Bos taurus DHRS1 – Dehydrogenase/reductase (SDR family) member 1

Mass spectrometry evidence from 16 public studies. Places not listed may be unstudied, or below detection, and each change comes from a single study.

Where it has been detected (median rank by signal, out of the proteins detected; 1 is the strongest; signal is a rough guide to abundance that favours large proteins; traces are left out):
• milk somatic cells — #170 of 1500 (1 study)
• milk (Bos mutus with Bos taurus) — #120 of 410 (1 study)
• milk — #170 of 400 (3 studies, 110 to 210)
• sour cream (microbial community with Bos taurus) — #220 of 400 (1 study)
• myoblasts — #860 of 4800 (1 study)
• kidney — #980 of 5200 (1 study)
• cottage cheese (microbial community with Bos taurus) — #380 of 700 (1 study)
• rumen epithelium — #840 of 3000 (1 study)
• Brie cheese (microbial community with Bos taurus) — #580 of 1400 (1 study)
• granulosa cells — #1200 of 4100 (1 study)
• cumulus cells — #980 of 2100 (1 study)
• endometrial epithelial cells — #1100 of 1700 (1 study)
• MDBK cells (Bos taurus with Caprine alphaherpesvirus 1) — #1600 of 3100 (1 study)
• corpus luteum — #1200 of 1700 (1 study)
• MDBK cells — #1600 of 3100 (1 study)
• submandibular gland — #1700 of 3100 (1 study)
• testis — #2200 of 4400 (1 study)

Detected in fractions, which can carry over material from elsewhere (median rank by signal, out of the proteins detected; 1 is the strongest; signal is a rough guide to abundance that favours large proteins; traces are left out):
• liver, membranes — #110 of 1000 (1 study)
• heart, mitochondria — #1000 of 3500 (1 study)

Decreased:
• corpus luteum of German Fleckvieh dairy cows; estrous cycle day 8-12 vs day 5-7: 1.8-fold (n=8)
• primary bovine myoblast lines derived from skeletal muscle and expanded in culture; conventional differentiation medium vs undifferentiated myoblasts in myoblast medium: 1.5-fold (n=2)